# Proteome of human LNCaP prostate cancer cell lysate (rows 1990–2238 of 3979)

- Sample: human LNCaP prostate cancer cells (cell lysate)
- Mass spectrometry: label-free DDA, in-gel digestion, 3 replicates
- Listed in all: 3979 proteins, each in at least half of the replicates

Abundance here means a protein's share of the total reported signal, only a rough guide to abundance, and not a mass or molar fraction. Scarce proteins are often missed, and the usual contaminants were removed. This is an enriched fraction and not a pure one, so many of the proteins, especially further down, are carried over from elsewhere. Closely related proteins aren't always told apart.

| symbol | accession | name | amount (ppm) | found in |
| --- | --- | --- | --- | --- |
| FOCAD | Q5VW36 | Focadhesin | 30 | 3/3 |
| PLD3 | Q8IV08 | 5'-3' exonuclease PLD3 | 30 | 3/3 |
| KPNA6 | O60684 | Importin subunit alpha-7 | 30 | 2/3 |
| UBFD1 | O14562 | Ubiquitin domain-containing protein UBFD1 | 30 | 3/3 |
| ITPK1 | Q13572 | Inositol-tetrakisphosphate 1-kinase | 29 | 3/3 |
| PREB | Q9HCU5 | Guanine nucleotide-exchange factor SEC12 | 29 | 3/3 |
| SETD3 | Q86TU7 | Actin-histidine N-methyltransferase | 29 | 3/3 |
| HDHD5 | Q9BXW7 | Haloacid dehalogenase-like hydrolase domain-containing 5 | 29 | 3/3 |
| EPHA2 | P29317 | Ephrin type-A receptor 2 | 29 | 3/3 |
| LYZ | P61626 | Lysozyme C | 29 | 3/3 |
| KIF2A | O00139 | Kinesin-like protein KIF2A | 29 | 3/3 |
| RFC3 | P40938 | Replication factor C subunit 3 | 29 | 3/3 |
| TMEM87A | Q8NBN3 | Transmembrane protein 87A | 29 | 3/3 |
| RRP7A | Q9Y3A4 | Ribosomal RNA-processing protein 7 homolog A | 29 | 3/3 |
| ALCAM | Q13740 | CD166 antigen | 29 | 3/3 |
| VCPIP1 | Q96JH7 | Deubiquitinating protein VCPIP1 | 29 | 3/3 |
| MPDU1 | O75352 | Mannose-P-dolichol utilization defect 1 protein | 29 | 3/3 |
| ARMCX3 | Q9UH62 | Armadillo repeat-containing X-linked protein 3 | 29 | 2/3 |
| NRP1 | O14786 | Neuropilin-1 | 29 | 3/3 |
| DFFA | O00273 | DNA fragmentation factor subunit alpha | 29 | 3/3 |
| MYL12B | O14950 | Myosin regulatory light chain 12B | 29 | 3/3 |
| CIAPIN1 | Q6FI81 | Anamorsin | 29 | 3/3 |
| HOOK2 | Q96ED9 | Protein Hook homolog 2 | 29 | 3/3 |
| ERGIC2 | Q96RQ1 | Endoplasmic reticulum-Golgi intermediate compartment protein 2 | 29 | 3/3 |
| DHX16 | O60231 | Pre-mRNA-splicing factor ATP-dependent RNA helicase DHX16 | 29 | 3/3 |
| P3H1 | Q32P28 | Prolyl 3-hydroxylase 1 | 29 | 3/3 |
| OAT | P04181 | Ornithine aminotransferase, mitochondrial | 29 | 3/3 |
| ASMTL | O95671 | Probable bifunctional dTTP/UTP pyrophosphatase/methyltransferase protein | 28 | 3/3 |
| MAP4K4 | O95819 | Mitogen-activated protein kinase kinase kinase kinase 4 | 28 | 3/3 |
| SLTM | Q9NWH9 | SAFB-like transcription modulator | 28 | 3/3 |
| RCN2 | Q14257 | Reticulocalbin-2 | 28 | 3/3 |
| NAPG | Q99747 | Gamma-soluble NSF attachment protein | 28 | 3/3 |
| NBAS | A2RRP1 | NBAS subunit of NRZ tethering complex | 28 | 3/3 |
| MIA2 | Q96PC5 | Melanoma inhibitory activity protein 2 | 28 | 3/3 |
| PDAP1 | Q13442 | 28 kDa heat- and acid-stable phosphoprotein | 28 | 3/3 |
| SNRPA | P09012 | U1 small nuclear ribonucleoprotein A | 28 | 2/3 |
| GIPC1 | O14908 | PDZ domain-containing protein GIPC1 | 28 | 3/3 |
| RTF1 | Q92541 | RNA polymerase-associated protein RTF1 homolog | 28 | 3/3 |
| MAN2A1 | Q16706 | Alpha-mannosidase 2 | 28 | 3/3 |
| TMBIM1 | Q969X1 | Protein lifeguard 3 | 28 | 2/3 |
| GPD1L | Q8N335 | Glycerol-3-phosphate dehydrogenase 1-like protein | 28 | 3/3 |
| CDC73 | Q6P1J9 | Parafibromin | 28 | 3/3 |
| MIPEP | Q99797 | Mitochondrial intermediate peptidase | 28 | 3/3 |
| HMGCR | P04035 | 3-hydroxy-3-methylglutaryl-coenzyme A reductase | 28 | 2/3 |
| EIF4H | Q15056 | Eukaryotic translation initiation factor 4H | 28 | 3/3 |
| SIN3A | Q96ST3 | Paired amphipathic helix protein Sin3a | 28 | 3/3 |
| TCIRG1 | Q13488 | V-type proton ATPase 116 kDa subunit a 3 | 28 | 3/3 |
| TXN | P10599 | Thioredoxin | 28 | 3/3 |
| SETD7 | Q8WTS6 | Histone-lysine N-methyltransferase SETD7 | 28 | 3/3 |
| EPCAM | P16422 | Epithelial cell adhesion molecule | 28 | 3/3 |
| BRIX1 | Q8TDN6 | Ribosome biogenesis protein BRX1 homolog | 28 | 3/3 |
| YKT6 | O15498 | Synaptobrevin homolog YKT6 | 28 | 3/3 |
| STMN1 | P16949 | Stathmin | 28 | 2/3 |
| MRI1 | Q9BV20 | Methylthioribose-1-phosphate isomerase | 27 | 3/3 |
| RABGAP1 | Q9Y3P9 | Rab GTPase-activating protein 1 | 27 | 3/3 |
| EPN1 | Q9Y6I3 | Epsin-1 | 27 | 2/3 |
| PTK7 | Q13308 | Inactive tyrosine-protein kinase 7 | 27 | 3/3 |
| PRPF3 | O43395 | U4/U6 small nuclear ribonucleoprotein Prp3 | 27 | 3/3 |
| AGPS | O00116 | Alkyldihydroxyacetonephosphate synthase, peroxisomal | 27 | 3/3 |
| RPL23 | P62829 | Large ribosomal subunit protein uL14 | 27 | 3/3 |
| CHMP2A | O43633 | Charged multivesicular body protein 2a | 27 | 3/3 |
| RANBP3 | Q9H6Z4 | Ran-binding protein 3 | 27 | 2/3 |
| EMC7 | Q9NPA0 | Endoplasmic reticulum membrane protein complex subunit 7 | 27 | 3/3 |
| NECAP1 | Q8NC96 | Adaptin ear-binding coat-associated protein 1 | 27 | 3/3 |
| MRPS35 | P82673 | Small ribosomal subunit protein mS35 | 27 | 3/3 |
| MTCL2 | O94964 | Microtubule cross-linking factor 2 | 27 | 3/3 |
| GOLM1 | Q8NBJ4 | Golgi membrane protein 1 | 27 | 3/3 |
| WDR82 | Q6UXN9 | WD repeat-containing protein 82 | 27 | 3/3 |
| MAGOHB | Q96A72 | Protein mago nashi homolog 2 | 27 | 3/3 |
| SCYL2 | Q6P3W7 | SCY1-like protein 2 | 27 | 3/3 |
| PPFIBP2 | Q8ND30 | Liprin-beta-2 | 27 | 3/3 |
| SNRPD3 | P62318 | Small nuclear ribonucleoprotein Sm D3 | 27 | 3/3 |
| ABHD12 | Q8N2K0 | Lysophosphatidylserine lipase ABHD12 | 27 | 3/3 |
| EBP | Q15125 | 3-beta-hydroxysteroid-Delta(8),Delta(7)-isomerase | 27 | 3/3 |
| RMDN3 | Q96TC7 | Regulator of microtubule dynamics protein 3 | 27 | 3/3 |
| BAIAP2 | Q9UQB8 | BAR/IMD domain-containing adapter protein 2 | 27 | 3/3 |
| TMX3 | Q96JJ7 | Protein disulfide-isomerase TMX3 | 27 | 3/3 |
| MRTO4 | Q9UKD2 | mRNA turnover protein 4 homolog | 27 | 3/3 |
| ITGA6 | P23229 | Integrin alpha-6 | 27 | 3/3 |
| DENR | O43583 | Density-regulated protein | 27 | 2/3 |
| POFUT1 | Q9H488 | GDP-fucose protein O-fucosyltransferase 1 | 27 | 2/3 |
| DHRS1 | Q96LJ7 | Dehydrogenase/reductase SDR family member 1 | 27 | 3/3 |
| PGRMC1 | O00264 | Membrane-associated progesterone receptor component 1 | 27 | 3/3 |
| LRRC15 | Q8TF66 | Leucine-rich repeat-containing protein 15 | 27 | 3/3 |
| NSUN5 | Q96P11 | 28S rRNA (cytosine-C(5))-methyltransferase | 27 | 3/3 |
| WDR26 | Q9H7D7 | WD repeat-containing protein 26 | 27 | 3/3 |
| MFN2 | O95140 | Mitofusin-2 | 26 | 3/3 |
| DDX3Y | O15523 | ATP-dependent RNA helicase DDX3Y | 26 | 3/3 |
| RPS27 | P42677 | Small ribosomal subunit protein eS27 | 26 | 3/3 |
| MUC5B | Q9HC84 | Mucin-5B | 26 | 3/3 |
| CAB39 | Q9Y376 | Calcium-binding protein 39 | 26 | 3/3 |
| BTF3 | P20290 | Transcription factor BTF3 | 26 | 2/3 |
| QRICH1 | Q2TAL8 | Transcriptional regulator QRICH1 | 26 | 3/3 |
| AADAT | Q8N5Z0 | Kynurenine/alpha-aminoadipate aminotransferase, mitochondrial | 26 | 3/3 |
| LASP1 | Q14847 | LIM and SH3 domain protein 1 | 26 | 3/3 |
| ARHGAP35 | Q9NRY4 | Rho GTPase-activating protein 35 | 26 | 3/3 |
| TACO1 | Q9BSH4 | Translational activator of cytochrome c oxidase 1 | 26 | 3/3 |
| SLC4A4 | Q9Y6R1 | Electrogenic sodium bicarbonate cotransporter 1 | 26 | 2/3 |
| ATP2C1 | P98194 | Calcium-transporting ATPase type 2C member 1 | 26 | 3/3 |
| ZFYVE16 | Q7Z3T8 | Zinc finger FYVE domain-containing protein 16 | 26 | 2/3 |
| ERCC2 | P18074 | General transcription and DNA repair factor IIH helicase subunit XPD | 26 | 3/3 |
| ICMT | O60725 | Protein-S-isoprenylcysteine O-methyltransferase | 26 | 3/3 |
| DYSF | O75923 | Dysferlin | 26 | 3/3 |
| FANCI | Q9NVI1 | Fanconi anemia group I protein | 26 | 3/3 |
| MARCKS | P29966 | Myristoylated alanine-rich C-kinase substrate | 26 | 2/3 |
| SRI | P30626 | Sorcin | 26 | 3/3 |
| TMEM161A | Q9NX61 | Transmembrane protein 161A | 26 | 2/3 |
| PSMG2 | Q969U7 | Proteasome assembly chaperone 2 | 26 | 3/3 |
| FCSK | Q8N0W3 | L-fucose kinase | 26 | 3/3 |
| LONP2 | Q86WA8 | Lon protease homolog 2, peroxisomal | 26 | 3/3 |
| DCUN1D1 | Q96GG9 | DCN1-like protein 1 | 26 | 3/3 |
| VPS26B | Q4G0F5 | Vacuolar protein sorting-associated protein 26B | 26 | 3/3 |
| CHDH | Q8NE62 | Choline dehydrogenase, mitochondrial | 26 | 3/3 |
| EIF2AK4 | Q9P2K8 | eIF-2-alpha kinase GCN2 | 26 | 3/3 |
| CC2D1A | Q6P1N0 | Coiled-coil and C2 domain-containing protein 1A | 26 | 3/3 |
| LSM12 | Q3MHD2 | Protein LSM12 | 26 | 3/3 |
| PCNP | Q8WW12 | PEST proteolytic signal-containing nuclear protein | 26 | 3/3 |
| NACC1 | Q96RE7 | Nucleus accumbens-associated protein 1 | 26 | 3/3 |
| RAB5B | P61020 | Ras-related protein Rab-5B | 26 | 3/3 |
| CMSS1 | Q9BQ75 | Protein CMSS1 | 26 | 3/3 |
| SAR1B | Q9Y6B6 | Small COPII coat GTPase SAR1B | 26 | 2/3 |
| CSNK1A1 | P48729 | Casein kinase I isoform alpha | 26 | 2/3 |
| ARL2 | P36404 | ADP-ribosylation factor-like protein 2 | 26 | 3/3 |
| CHM | P24386 | Rab proteins geranylgeranyltransferase component A 1 | 26 | 2/3 |
| VPS4A | Q9UN37 | Vacuolar protein sorting-associated protein 4A | 26 | 3/3 |
| SLC35F2 | Q8IXU6 | Solute carrier family 35 member F2 | 26 | 3/3 |
| ERCC4 | Q92889 | DNA repair endonuclease XPF | 26 | 3/3 |
| STX12 | Q86Y82 | Syntaxin-12 | 26 | 2/3 |
| KPNA4 | O00629 | Importin subunit alpha-3 | 26 | 3/3 |
| GUK1 | Q16774 | Guanylate kinase | 25 | 2/3 |
| SKIC2 | Q15477 | Superkiller complex protein 2 | 25 | 3/3 |
| DNAJC3 | Q13217 | DnaJ homolog subfamily C member 3 | 25 | 3/3 |
| ELMO3 | Q96BJ8 | Engulfment and cell motility protein 3 | 25 | 3/3 |
| BOD1L1 | Q8NFC6 | Biorientation of chromosomes in cell division protein 1-like 1 | 25 | 3/3 |
| MTARC1 | Q5VT66 | Mitochondrial amidoxime-reducing component 1 | 25 | 3/3 |
| REEP5 | Q00765 | Receptor expression-enhancing protein 5 | 25 | 2/3 |
| CTBS | Q01459 | Di-N-acetylchitobiase | 25 | 2/3 |
| BAG2 | O95816 | BAG family molecular chaperone regulator 2 | 25 | 3/3 |
| VARS2 | Q5ST30 | Valine--tRNA ligase, mitochondrial | 25 | 2/3 |
| MRPL3 | P09001 | Large ribosomal subunit protein uL3m | 25 | 3/3 |
| IRF2BPL | Q9H1B7 | Probable E3 ubiquitin-protein ligase IRF2BPL | 25 | 2/3 |
| POLR2H | P52434 | DNA-directed RNA polymerases I, II, and III subunit RPABC3 | 25 | 3/3 |
| PAK1IP1 | Q9NWT1 | p21-activated protein kinase-interacting protein 1 | 25 | 3/3 |
| NNT | Q13423 | NAD(P) transhydrogenase, mitochondrial | 25 | 3/3 |
| DERL1 | Q9BUN8 | Derlin-1 | 25 | 3/3 |
| FAM50A | Q14320 | Protein FAM50A | 25 | 2/3 |
| EHD1 | Q9H4M9 | EH domain-containing protein 1 | 25 | 3/3 |
| HERC2 | O95714 | E3 ubiquitin-protein ligase HERC2 | 25 | 3/3 |
| PAPOLA | P51003 | Poly(A) polymerase alpha | 25 | 3/3 |
| HSPA2 | P54652 | Heat shock-related 70 kDa protein 2 | 25 | 3/3 |
| GIGYF2 | Q6Y7W6 | GRB10-interacting GYF protein 2 | 25 | 3/3 |
| ABCD1 | P33897 | ATP-binding cassette sub-family D member 1 | 25 | 3/3 |
| SLC25A19 | Q9HC21 | Mitochondrial thiamine pyrophosphate carrier | 25 | 3/3 |
| SLC19A2 | O60779 | Thiamine transporter 1 | 25 | 2/3 |
| PLRG1 | O43660 | Pleiotropic regulator 1 | 25 | 3/3 |
| SQSTM1 | Q13501 | Sequestosome-1 | 25 | 2/3 |
| RPRD2 | Q5VT52 | Regulation of nuclear pre-mRNA domain-containing protein 2 | 25 | 3/3 |
| DYNC1LI2 | O43237 | Cytoplasmic dynein 1 light intermediate chain 2 | 25 | 3/3 |
| DDX41 | Q9UJV9 | Probable ATP-dependent RNA helicase DDX41 | 25 | 2/3 |
| THOC6 | Q86W42 | THO complex subunit 6 | 25 | 3/3 |
| CFAP20 | Q9Y6A4 | Cilia- and flagella-associated protein 20 | 25 | 3/3 |
| ADD3 | Q9UEY8 | Gamma-adducin | 25 | 3/3 |
| STK26 | Q9P289 | Serine/threonine-protein kinase 26 | 25 | 3/3 |
| ARMC1 | Q9NVT9 | Armadillo repeat-containing protein 1 | 25 | 3/3 |
| AGPAT5 | Q9NUQ2 | 1-acyl-sn-glycerol-3-phosphate acyltransferase epsilon | 25 | 3/3 |
| MED23 | Q9ULK4 | Mediator of RNA polymerase II transcription subunit 23 | 25 | 3/3 |
| UBE2D3 | P61077 | Ubiquitin-conjugating enzyme E2 D3 | 24 | 3/3 |
| CDCP1 | Q9H5V8 | CUB domain-containing protein 1 | 24 | 3/3 |
| ATRX | P46100 | Transcriptional regulator ATRX | 24 | 3/3 |
| HDHD2 | Q9H0R4 | Haloacid dehalogenase-like hydrolase domain-containing protein 2 | 24 | 3/3 |
| TGM2 | P21980 | Protein-glutamine gamma-glutamyltransferase 2 | 24 | 3/3 |
| ACTR1B | P42025 | Beta-centractin | 24 | 2/3 |
| RHPN2 | Q8IUC4 | Rhophilin-2 | 24 | 3/3 |
| DSTN | P60981 | Destrin | 24 | 2/3 |
| BDH1 | Q02338 | D-beta-hydroxybutyrate dehydrogenase, mitochondrial | 24 | 2/3 |
| UPF2 | Q9HAU5 | Regulator of nonsense transcripts 2 | 24 | 3/3 |
| RALY | Q9UKM9 | RNA-binding protein Raly | 24 | 2/3 |
| CBX1 | P83916 | Chromobox protein homolog 1 | 24 | 2/3 |
| ARHGEF2 | Q92974 | Rho guanine nucleotide exchange factor 2 | 24 | 3/3 |
| MPRIP | Q6WCQ1 | Myosin phosphatase Rho-interacting protein | 24 | 3/3 |
| LRRC40 | Q9H9A6 | Leucine-rich repeat-containing protein 40 | 24 | 2/3 |
| GRHL2 | Q6ISB3 | Grainyhead-like protein 2 homolog | 24 | 3/3 |
| FARP2 | O94887 | FERM, ARHGEF and pleckstrin domain-containing protein 2 | 24 | 3/3 |
| CRKL | P46109 | Crk-like protein | 24 | 3/3 |
| NRBP1 | Q9UHY1 | Nuclear receptor-binding protein | 24 | 3/3 |
| GCDH | Q92947 | Glutaryl-CoA dehydrogenase, mitochondrial | 24 | 2/3 |
| VTA1 | Q9NP79 | Vacuolar protein sorting-associated protein VTA1 homolog | 24 | 3/3 |
| RPL36 | Q9Y3U8 | Large ribosomal subunit protein eL36 | 24 | 2/3 |
| EMC3 | Q9P0I2 | ER membrane protein complex subunit 3 | 24 | 3/3 |
| DCTN4 | Q9UJW0 | Dynactin subunit 4 | 24 | 3/3 |
| MARK2 | Q7KZI7 | Serine/threonine-protein kinase MARK2 | 24 | 3/3 |
| MTX2 | O75431 | Metaxin-2 | 24 | 3/3 |
| MMAA | Q8IVH4 | Methylmalonic aciduria type A protein, mitochondrial | 24 | 3/3 |
| FNTA | P49354 | Protein farnesyltransferase/geranylgeranyltransferase type-1 subunit alpha | 24 | 3/3 |
| OGFR | Q9NZT2 | Opioid growth factor receptor | 24 | 3/3 |
| ZNG1A | Q9BRT8 | Zinc-regulated GTPase metalloprotein activator 1A | 24 | 3/3 |
| SLC27A4 | Q6P1M0 | Long-chain fatty acid transport protein 4 | 24 | 3/3 |
| GK | P32189 | Glycerol kinase | 24 | 3/3 |
| AGO2 | Q9UKV8 | Protein argonaute-2 | 24 | 3/3 |
| NMD3 | Q96D46 | 60S ribosomal export protein NMD3 | 24 | 3/3 |
| NAA50 | Q9GZZ1 | N-alpha-acetyltransferase 50 | 24 | 3/3 |
| KDM3B | Q7LBC6 | Lysine-specific demethylase 3B | 24 | 3/3 |
| PTER | Q96BW5 | N-acetyltaurine hydrolase | 24 | 3/3 |
| RPRD1A | Q96P16 | Regulation of nuclear pre-mRNA domain-containing protein 1A | 23 | 3/3 |
| ARID1A | O14497 | AT-rich interactive domain-containing protein 1A | 23 | 3/3 |
| CDK9 | P50750 | Cyclin-dependent kinase 9 | 23 | 3/3 |
| GLIPR2 | Q9H4G4 | Golgi-associated plant pathogenesis-related protein 1 | 23 | 3/3 |
| FYTTD1 | Q96QD9 | UAP56-interacting factor | 23 | 3/3 |
| EXOSC6 | Q5RKV6 | Exosome complex component MTR3 | 23 | 2/3 |
| EHMT2 | Q96KQ7 | Histone-lysine N-methyltransferase EHMT2 | 23 | 2/3 |
| PRPF31 | Q8WWY3 | U4/U6 small nuclear ribonucleoprotein Prp31 | 23 | 2/3 |
| FASTKD2 | Q9NYY8 | FAST kinase domain-containing protein 2, mitochondrial | 23 | 3/3 |
| CPE | P16870 | Carboxypeptidase E | 23 | 3/3 |
| RAD21 | O60216 | Double-strand-break repair protein rad21 homolog | 23 | 3/3 |
| GRWD1 | Q9BQ67 | Glutamate-rich WD repeat-containing protein 1 | 23 | 3/3 |
| FOXRED2 | Q8IWF2 | FAD-dependent oxidoreductase domain-containing protein 2 | 23 | 3/3 |
| C11orf54 | Q9H0W9 | Ester hydrolase C11orf54 | 23 | 3/3 |
| NDUFS7 | O75251 | NADH dehydrogenase [ubiquinone] iron-sulfur protein 7, mitochondrial | 23 | 3/3 |
| KIF21A | Q7Z4S6 | Kinesin-like protein KIF21A | 23 | 2/3 |
| ZC3H15 | Q8WU90 | Zinc finger CCCH domain-containing protein 15 | 23 | 3/3 |
| EARS2 | Q5JPH6 | Nondiscriminating glutamyl-tRNA synthetase EARS2, mitochondrial | 23 | 3/3 |
| RRP8 | O43159 | Ribosomal RNA-processing protein 8 | 23 | 3/3 |
| TMBIM6 | P55061 | Bax inhibitor 1 | 23 | 3/3 |
| FHIP2A | Q5W0V3 | FHF complex subunit HOOK interacting protein 2A | 23 | 2/3 |
| MSI2 | Q96DH6 | RNA-binding protein Musashi homolog 2 | 23 | 3/3 |
| CERS6 | Q6ZMG9 | Ceramide synthase 6 | 23 | 3/3 |
| SMARCC1 | Q92922 | SWI/SNF complex subunit SMARCC1 | 23 | 3/3 |
| WDR12 | Q9GZL7 | Ribosome biogenesis protein WDR12 | 23 | 3/3 |
| CLASP1 | Q7Z460 | CLIP-associating protein 1 | 23 | 3/3 |
| SMPD4 | Q9NXE4 | Sphingomyelin phosphodiesterase 4 | 23 | 3/3 |
| NUP62 | P37198 | Nuclear pore glycoprotein p62 | 23 | 3/3 |
| ELMOD2 | Q8IZ81 | ELMO domain-containing protein 2 | 23 | 3/3 |
| NDUFAF1 | Q9Y375 | Complex I intermediate-associated protein 30, mitochondrial | 23 | 3/3 |
| MAGT1 | Q9H0U3 | Dolichyl-diphosphooligosaccharide--protein glycosyltransferase subunit MAGT1 | 23 | 3/3 |
| RB1 | P06400 | Retinoblastoma-associated protein | 23 | 3/3 |
| MRPS16 | Q9Y3D3 | Small ribosomal subunit protein bS16m | 23 | 3/3 |
| DAG1 | Q14118 | Dystroglycan 1 | 23 | 3/3 |
| EIF2B5 | Q13144 | Translation initiation factor eIF2B subunit epsilon | 23 | 3/3 |
| TBCC | Q15814 | Tubulin-specific chaperone C | 23 | 3/3 |
| INF2 | Q27J81 | Inverted formin-2 | 23 | 3/3 |
| NPM3 | O75607 | Nucleoplasmin-3 | 23 | 2/3 |
| SF3B4 | Q15427 | Splicing factor 3B subunit 4 | 23 | 3/3 |
| EPB41 | P11171 | Protein 4.1 | 23 | 2/3 |
| ARF5 | P84085 | ADP-ribosylation factor 5 | 23 | 3/3 |
| SRPK1 | Q96SB4 | SRSF protein kinase 1 | 23 | 2/3 |
| HACD2 | Q6Y1H2 | Very-long-chain (3R)-3-hydroxyacyl-CoA dehydratase 2 | 23 | 3/3 |
| GGT1 | P19440 | Glutathione hydrolase 1 proenzyme | 23 | 3/3 |
| NUP37 | Q8NFH4 | Nucleoporin Nup37 | 23 | 3/3 |
| MTPAP | Q9NVV4 | Poly(A) RNA polymerase, mitochondrial | 22 | 3/3 |